Title: Felis catus MAPK3 Mitogen-activated protein kinase [A0A2I2UPF0]

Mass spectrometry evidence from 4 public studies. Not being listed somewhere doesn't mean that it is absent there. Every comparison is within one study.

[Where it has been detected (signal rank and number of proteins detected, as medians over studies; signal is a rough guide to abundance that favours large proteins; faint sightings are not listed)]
• connective tissue [#660 of 1800 (1 study)]
• renal cortex [#920 of 2600 (1 study)]
• brain [#670 of 1300 (1 study)]
• skeletal muscle [#890 of 2100 (1 study)]
• renal medulla [#1100 of 2400 (1 study)]
• oocytes [#1700 of 3200 (1 study)]